**Compounds identified in feces of a zoo-housed sand cat (Felis margarita)**

Fresh feces from a sand cat, a small desert felid kept at a zoological center, were suspended under anaerobic conditions in buffered saline with glycerol and frozen. The sample was analysed by untargeted liquid chromatography–tandem mass spectrometry. Compounds were named by matching fragment spectra to reference libraries.

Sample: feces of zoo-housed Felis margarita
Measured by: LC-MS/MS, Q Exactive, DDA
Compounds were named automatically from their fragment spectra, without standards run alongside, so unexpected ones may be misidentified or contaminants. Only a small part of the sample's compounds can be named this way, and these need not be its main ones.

12-Ketolithocholic acid
3a-7,12-Diketo-cholanic acid
Cholic acid
Citrulline
Glutamic acid
Glycyl-phenylalanine
Lithocholic acid
Methionine sulfoxide
Methyl 3alpha-hydroxy-12-oxocholan-24-oate
Pantothenic acid
Thr-Phe
Trihydroxycholestanoic acid
Tyrosine

Bile acid chemistry stands out. The list includes the primary bile acid cholic acid, its precursor trihydroxycholestanoic acid, and oxidized or bacterially modified forms such as 12-ketolithocholic acid, lithocholic acid and a diketocholanic acid. All of it comes from a single animal.